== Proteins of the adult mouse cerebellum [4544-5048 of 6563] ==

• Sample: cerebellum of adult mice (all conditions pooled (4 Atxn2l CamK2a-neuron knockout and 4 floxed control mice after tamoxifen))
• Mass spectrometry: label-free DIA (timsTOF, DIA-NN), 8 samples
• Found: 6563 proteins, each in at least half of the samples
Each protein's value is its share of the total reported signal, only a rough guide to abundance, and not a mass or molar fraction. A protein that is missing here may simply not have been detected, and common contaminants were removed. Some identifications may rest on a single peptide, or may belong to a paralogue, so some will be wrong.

LRRC8D: 13 ppm; CORO2A: 12 ppm, detected in 7 of 8; TRIP4: 12 ppm; MAPKAP1: 12 ppm; SPRYD3: 12 ppm; BMS1: 12 ppm; TUB: 12 ppm; EXOSC2: 12 ppm; MAP3K12: 12 ppm; ZNF800: 12 ppm; TMF1: 12 ppm; MSH6: 12 ppm; DPF2: 12 ppm; INTS9: 12 ppm; THNSL2: 12 ppm, detected in 7 of 8; TBCEL: 12 ppm; NCOR1: 12 ppm; CAMTA1: 12 ppm, detected in 7 of 8; PDCL: 12 ppm; JPH3: 12 ppm; TXNDC9: 12 ppm, detected in 4 of 8.
GRIP1: 12 ppm; BLOC1S1: 12 ppm, detected in 7 of 8; ULK1: 12 ppm; SYT13: 12 ppm, detected in 7 of 8; LRCH3: 12 ppm; GTDC1: 12 ppm; RASGRF2: 12 ppm; RARS2: 12 ppm; ARID4B: 12 ppm; MRE11: 12 ppm; PPP2R2B: 12 ppm; ZNF24: 12 ppm; TRAPPC14: 12 ppm, detected in 7 of 8; TPRKB: 12 ppm, detected in 7 of 8; KHDRBS2: 12 ppm; DARS2: 12 ppm; FADS1: 12 ppm; LGALS3: 12 ppm, detected in 7 of 8; TOR1A: 12 ppm, detected in 7 of 8; HPF1: 12 ppm; HCLS1: 12 ppm, detected in 6 of 8.
TOR1B: 12 ppm; GRID1: 12 ppm; BZW2: 12 ppm; ADAL: 12 ppm, detected in 5 of 8; PRNP: 12 ppm, detected in 4 of 8; TSC1: 12 ppm; LDB1: 12 ppm; POFUT2: 12 ppm; JPH1: 12 ppm; HDAC4: 12 ppm; NPC1: 12 ppm, detected in 7 of 8; CAND2: 12 ppm; GNPNAT1: 12 ppm; KIF1C: 12 ppm; CWC22: 12 ppm; RAPGEFL1: 12 ppm; DGCR8: 12 ppm; INTS6: 12 ppm; STMN4: 12 ppm; NAPEPLD: 12 ppm; ARRB2: 12 ppm.
PMVK: 12 ppm; FUT9: 12 ppm; UBL7: 12 ppm; GALNT17: 12 ppm; STK38: 12 ppm; ACBD6: 12 ppm; CAPN7: 12 ppm; SYNGR1: 12 ppm, detected in 7 of 8; MORF4L1: 12 ppm; RPS6KA2: 12 ppm; AP4E1: 12 ppm; CDK13: 12 ppm; STEEP1: 12 ppm; ATG12: 12 ppm; SEMA4C: 12 ppm; PGAP1: 12 ppm; TOMM40: 12 ppm; TBC1D10A: 12 ppm; FBXL3: 12 ppm, detected in 7 of 8; EPHA4: 12 ppm; IGBP1: 12 ppm, detected in 6 of 8.
F117B protein (Fam117b) from Callaeas wilsoni: 12 ppm; RTKN: 12 ppm; METTL14: 12 ppm; GRIN2B: 12 ppm; NIPBL: 12 ppm; PARVB: 12 ppm; TBC1D1: 12 ppm; CMIP: 12 ppm, detected in 5 of 8; DIXDC1: 12 ppm; RING1: 12 ppm; PAPSS2: 12 ppm; BNIP1: 12 ppm; EDEM3: 12 ppm; FAM13A: 12 ppm; SLC5A3: 12 ppm; MB: 12 ppm; ITPR2: 12 ppm; PPDPF: 12 ppm; LMO7: 12 ppm, detected in 7 of 8; NAT10: 12 ppm; RAB1B: 12 ppm.
DPP9: 12 ppm; NRIP3: 12 ppm; MIOS: 12 ppm; C1QTNF4: 12 ppm; SUGCT: 12 ppm, detected in 7 of 8; ZFAND6: 12 ppm; THAP12: 12 ppm; DMAC2L: 12 ppm; STRADB: 12 ppm; SCFD2: 12 ppm; SYT11: 12 ppm; EPC2: 12 ppm; TTYH3: 12 ppm; SERPINI1: 12 ppm, detected in 7 of 8; GIPC2: 12 ppm, detected in 4 of 8; DEPTOR: 12 ppm; PHLDA3: 12 ppm, detected in 7 of 8; ECSIT: 12 ppm; CYP46A1: 12 ppm, detected in 7 of 8; SNTB1: 12 ppm; CDH15: 12 ppm.
UBA5: 12 ppm; OGFOD1: 12 ppm; TTC38: 12 ppm, detected in 7 of 8; ALG9: 12 ppm; KCTD2: 12 ppm; MOB2: 12 ppm, detected in 7 of 8; RXRB: 12 ppm; TDRD3: 12 ppm; GAB1: 12 ppm; GNL2: 12 ppm; GOLT1B: 12 ppm, detected in 7 of 8; DHX29: 12 ppm; VCAM1: 11 ppm; CPSF1: 11 ppm; MCC: 11 ppm; SH3GL3: 11 ppm; PDLIM7: 11 ppm; PDE1A: 11 ppm; BRD2: 11 ppm; GDPD5: 11 ppm; CPNE8: 11 ppm.
RPS6KA4: 11 ppm; CASKIN2: 11 ppm; MRPL1: 11 ppm, detected in 5 of 8; ZFYVE26: 11 ppm, detected in 7 of 8; MEGF10: 11 ppm; EPHB3: 11 ppm, detected in 6 of 8; PRKD1: 11 ppm, detected in 6 of 8; CACHD1: 11 ppm; POLR2K: 11 ppm, detected in 7 of 8; ERCC4: 11 ppm; ING1: 11 ppm; COLGALT1: 11 ppm, detected in 7 of 8; EEF1AKMT2: 11 ppm; MAPK8: 11 ppm; CCDC28B: 11 ppm; DCAF1: 11 ppm; HOMER2: 11 ppm; OTULIN: 11 ppm; FBXO38: 11 ppm; SUGP1: 11 ppm; DEPDC5: 11 ppm.
GPAA1: 11 ppm, detected in 6 of 8; FKBP10: 11 ppm; SMNDC1: 11 ppm; MKRN1: 11 ppm, detected in 7 of 8; SUDS3: 11 ppm; CRLF3: 11 ppm, detected in 7 of 8; RICTOR: 11 ppm; TMBIM6: 11 ppm; ARL4C: 11 ppm; NWD2: 11 ppm; GMEB2: 11 ppm; BCAR3: 11 ppm, detected in 7 of 8; SLITRK1: 11 ppm; ZHX3: 11 ppm; DVL3: 11 ppm; Coiled-coil domain-containing protein 134 isoform X2 (CCDC134) from Carlito syrichta: 11 ppm; INPP5B: 11 ppm; FHIP1B: 11 ppm; HERC2: 11 ppm; RAVER1: 11 ppm; NFKB1: 11 ppm.
IGSF1: 11 ppm; PSMD10: 11 ppm; FBXO44: 11 ppm; RPS6KC1: 11 ppm; SPOCK3: 11 ppm; TMEM33: 11 ppm; TOP3B: 11 ppm; TBC1D9: 11 ppm; DOCK10: 11 ppm; TERF2: 11 ppm; MYO10: 11 ppm; PTCD3: 11 ppm, detected in 6 of 8; POLR3D: 11 ppm, detected in 7 of 8; MID2: 11 ppm; DGKQ: 11 ppm, detected in 7 of 8; BANP: 11 ppm; THAP11: 11 ppm; BRAP: 11 ppm; RNF141: 11 ppm; SNX13: 11 ppm, detected in 7 of 8; N4BP1: 11 ppm.
CREBBP: 11 ppm; NKRF: 11 ppm; RPL7L1: 11 ppm; AP3M1: 11 ppm; ADGRL2: 11 ppm; PTBP3: 11 ppm; CC2D1A: 11 ppm; GCSH: 11 ppm, detected in 6 of 8; EXOC6: 11 ppm; ALKBH3: 11 ppm; PLXNC1: 11 ppm; CBLB: 11 ppm, detected in 6 of 8; PHAX: 11 ppm; ATXN1: 11 ppm, detected in 7 of 8; HS2ST1: 11 ppm; PRICKLE2: 11 ppm, detected in 7 of 8; HBS1L: 11 ppm; SRF: 11 ppm; KLHL11: 11 ppm; LARP6: 11 ppm; SSBP3: 11 ppm.
CACNG4: 11 ppm; NUBPL: 11 ppm; PDZD11: 11 ppm; Vacuolar ATPase assembly protein VMA22 (CCDC115) from Rhinopithecus bieti: 11 ppm, detected in 7 of 8; RRM1: 11 ppm; JAKMIP1: 11 ppm; GFM2: 11 ppm; VPS9D1: 11 ppm; AIF1L: 11 ppm, detected in 6 of 8; MRPL47: 11 ppm; DDX25: 11 ppm, detected in 6 of 8; SIKE1: 11 ppm, detected in 7 of 8; MYO9A: 11 ppm; CNTN6: 11 ppm; BLTP3B: 11 ppm; PTPN3: 11 ppm, detected in 7 of 8; RAB28: 11 ppm; EIF4ENIF1: 11 ppm; PTPRE: 11 ppm; BBS2: 11 ppm; ELP1: 11 ppm.
ARMC6: 11 ppm; CDH10: 11 ppm; MMAB: 11 ppm, detected in 6 of 8; RB1CC1: 11 ppm; Protein FAM219A isoform X2 (FAM219A) from Astyanax mexicanus: 11 ppm, detected in 7 of 8; MSRB3: 11 ppm; RNF146: 11 ppm; TMLHE: 11 ppm; IREB2: 11 ppm; GABPB1: 11 ppm; RTF2: 11 ppm; RABL2B: 11 ppm, detected in 7 of 8; IPO4: 11 ppm; Uncharacterized protein KIAA0930 homolog isoform X3 (KIAA0930) from Ursus maritimus: 11 ppm; LSM11: 11 ppm, detected in 6 of 8; PDLIM4: 11 ppm, detected in 7 of 8; SOWAHB: 11 ppm, detected in 6 of 8; ID4: 11 ppm; ZNF281: 10 ppm; DHX16: 10 ppm; IKBKG: 10 ppm.
KBTBD2: 10 ppm; RABEP2: 10 ppm, detected in 7 of 8; Coiled-coil domain containing 136a (ccdc136) from Sparus aurata: 10 ppm, detected in 7 of 8; DUSP28: 10 ppm, detected in 5 of 8; CDK5R2: 10 ppm; EIF2B4: 10 ppm; UBL3: 10 ppm; DAPK3: 10 ppm, detected in 6 of 8; DIAPH2: 10 ppm; COMMD2: 10 ppm; PTER: 10 ppm, detected in 6 of 8; XRN1: 10 ppm; TDG: 10 ppm; GPATCH8: 10 ppm; TBL3: 10 ppm; ADCK1: 10 ppm; LYPD1: 10 ppm, detected in 5 of 8; HDAC3: 10 ppm; FLRT3: 10 ppm; LRRC8C: 10 ppm; RCBTB1: 10 ppm.
MAPK14: 10 ppm; COG2: 10 ppm; DENND5B: 10 ppm; LRRN1: 10 ppm; UTP18: 10 ppm; ISG20L2: 10 ppm; RNF220: 10 ppm, detected in 7 of 8; CMBL: 10 ppm; RIMKLA: 10 ppm; GATAD2A: 10 ppm; SLC9A5: 10 ppm; NVL: 10 ppm; UBA52: 10 ppm, detected in 7 of 8; SYNPO: 10 ppm; MMAA: 10 ppm; DHPS: 10 ppm; FIG4: 10 ppm; PHLPP1: 10 ppm; EMG1: 10 ppm; MAPK8IP2: 10 ppm, detected in 7 of 8; WWP2: 10 ppm.
PDE12: 10 ppm; IGKV4-1: 10 ppm, detected in 7 of 8; DNAJB5: 10 ppm; SMC6: 10 ppm; NEMF: 10 ppm, detected in 6 of 8; UBE2A: 10 ppm, detected in 7 of 8; BRMS1L: 10 ppm; OTUD4: 10 ppm; WIPI1: 10 ppm, detected in 6 of 8; MANEAL: 10 ppm; PARL: 10 ppm; NECTIN1: 10 ppm, detected in 4 of 8; NCOR2: 10 ppm; CASP9: 10 ppm, detected in 7 of 8; ZMYM3: 10 ppm; AOX1: 10 ppm, detected in 7 of 8; RRAS: 10 ppm; EIF4E2: 10 ppm; TFE3: 10 ppm; SGCE: 10 ppm; SLAIN2: 10 ppm, detected in 7 of 8.
ERAP1: 9.9 ppm; USP13: 9.9 ppm; MROH1: 9.9 ppm, detected in 7 of 8; MORC3: 9.9 ppm; ARHGEF10: 9.9 ppm; TEX10: 9.9 ppm, detected in 7 of 8; RBM15: 9.9 ppm; POLR1D: 9.9 ppm; DPP4: 9.9 ppm; PRPF18: 9.9 ppm; Coiled-coil domain containing 149 (CCDC149) from Naja naja: 9.9 ppm, detected in 7 of 8; SLC27A2: 9.9 ppm; XKR6: 9.9 ppm; UBE2D3: 9.9 ppm, detected in 4 of 8; USP31: 9.9 ppm; SIDT1: 9.8 ppm; GPR162: 9.8 ppm; CHCHD1: 9.8 ppm, detected in 6 of 8; RAI14: 9.8 ppm, detected in 7 of 8; STXBP2: 9.8 ppm; HCN4: 9.8 ppm.
BYSL: 9.8 ppm; MTIF2: 9.8 ppm; GRK3: 9.8 ppm, detected in 7 of 8; ESRRG: 9.8 ppm; TMCO3: 9.8 ppm; CBFB: 9.8 ppm; GTF2H5: 9.8 ppm; SNX19: 9.8 ppm, detected in 7 of 8; MRPL17: 9.8 ppm, detected in 7 of 8; ARHGEF4: 9.8 ppm; UBE2J2: 9.8 ppm; BBOX1: 9.8 ppm; SDF4: 9.8 ppm, detected in 7 of 8; IAH1: 9.7 ppm, detected in 7 of 8; C1orf43: 9.7 ppm; POLR2H: 9.7 ppm; STARD5: 9.7 ppm, detected in 6 of 8; CD44: 9.7 ppm; IFT74: 9.7 ppm, detected in 7 of 8; SGF29: 9.7 ppm; NOCT: 9.7 ppm, detected in 6 of 8.
MINDY3: 9.7 ppm, detected in 7 of 8; CHN1: 9.7 ppm; NLK: 9.7 ppm; PI4KB: 9.7 ppm; FAM20B: 9.7 ppm; KCNJ3: 9.7 ppm, detected in 7 of 8; BRD9: 9.7 ppm; IL1RAP: 9.7 ppm; WASHC3: 9.7 ppm; DUSP15: 9.7 ppm, detected in 7 of 8; GCC1: 9.7 ppm; FZD2: 9.7 ppm, detected in 7 of 8; UBE2E1: 9.7 ppm, detected in 7 of 8; LRCH2: 9.6 ppm; HMGCS2: 9.6 ppm; GAS2: 9.6 ppm; PNKD: 9.6 ppm; PAM: 9.6 ppm, detected in 6 of 8; GPR107: 9.6 ppm; HSD17B13: 9.6 ppm; PKIG: 9.6 ppm, detected in 7 of 8.
PDE9A: 9.6 ppm; MIEF1: 9.6 ppm; BRD1: 9.6 ppm; SOS1: 9.6 ppm; TDRD7: 9.6 ppm; LZTS3: 9.6 ppm, detected in 7 of 8; CDH20: 9.6 ppm; RLBP1: 9.6 ppm; ATAT1: 9.5 ppm; ZCRB1: 9.5 ppm; WDFY2: 9.5 ppm; PRR12: 9.5 ppm; SLC4A7: 9.5 ppm; AIF1: 9.5 ppm, detected in 6 of 8; ELOA: 9.5 ppm; DTNB: 9.5 ppm; PTGS1: 9.5 ppm; BLOC1S2: 9.5 ppm; P4HTM: 9.5 ppm, detected in 7 of 8; ABL1: 9.5 ppm; TTBK2: 9.5 ppm.
POFUT1: 9.5 ppm; MYO1E: 9.5 ppm; DAB1: 9.5 ppm; INTS4: 9.5 ppm; PPP2R1B: 9.5 ppm; MSTO1: 9.5 ppm; AFM: 9.5 ppm, detected in 4 of 8; ARSA: 9.4 ppm, detected in 7 of 8; COG7: 9.4 ppm; NUP50: 9.4 ppm, detected in 7 of 8; EFNB3: 9.4 ppm; HERPUD2: 9.4 ppm; NOL4L: 9.4 ppm; ABCG2: 9.4 ppm; CCDC28A: 9.4 ppm; TAMM41: 9.3 ppm, detected in 6 of 8; CASP3: 9.3 ppm; CC2D1B: 9.3 ppm; EED: 9.3 ppm; SMG8: 9.3 ppm; RSBN1: 9.3 ppm.
LRFN1: 9.3 ppm, detected in 6 of 8; NUB1: 9.3 ppm; DAB2: 9.3 ppm; MED17: 9.2 ppm; ADGRB2: 9.2 ppm; NACC2: 9.2 ppm; PRDM16: 9.2 ppm, detected in 4 of 8; SSR3: 9.2 ppm, detected in 7 of 8; TNKS: 9.2 ppm; GOLGA4: 9.2 ppm; SNX33: 9.2 ppm; UQCC1: 9.2 ppm; SUN1: 9.2 ppm; EFHD1: 9.2 ppm; EARS2: 9.2 ppm; PTDSS2: 9.2 ppm; ATP11A: 9.2 ppm; GOLPH3L: 9.1 ppm; TGFA: 9.1 ppm, detected in 7 of 8; ADHFE1: 9.1 ppm; MRPS14: 9.1 ppm, detected in 7 of 8.
MYT1: 9.1 ppm; SNAPIN: 9.1 ppm, detected in 7 of 8; SPEN: 9.1 ppm; CRADD: 9.1 ppm; ENTPD5: 9.1 ppm; TRAPPC13: 9.1 ppm, detected in 7 of 8; CTNNAL1: 9.1 ppm, detected in 7 of 8; MTMR3: 9.1 ppm; TXNDC15: 9.1 ppm; RETREG1: 9.1 ppm; SLIT2: 9.1 ppm; ARID4A: 9.1 ppm; DDX47: 9 ppm; SCRT1: 9 ppm, detected in 7 of 8; ABCD2: 9 ppm; KBTBD7: 9 ppm; TRIM36: 9 ppm; BMAL1: 9 ppm; SGCD: 9 ppm; KCNC4: 9 ppm, detected in 6 of 8; UNC119: 9 ppm.
RNF112: 9 ppm, detected in 7 of 8; SIRT5: 9 ppm; RECK: 9 ppm; POGZ: 9 ppm; TRIM24: 9 ppm; ABCG4: 9 ppm; TMEM68: 9 ppm; ZC3HC1: 8.9 ppm; ITGB2: 8.9 ppm; PCBP4: 8.9 ppm; PKD2: 8.9 ppm, detected in 6 of 8; ZFYVE27: 8.9 ppm, detected in 7 of 8; TAF4: 8.9 ppm, detected in 7 of 8; SALL2: 8.9 ppm, detected in 5 of 8; HSPA14: 8.9 ppm; BARHL2: 8.9 ppm; USP6NL: 8.9 ppm; GRM5: 8.9 ppm; PLD3: 8.8 ppm; SELENOK: 8.8 ppm, detected in 6 of 8; CDC27: 8.8 ppm.
VEZT: 8.8 ppm.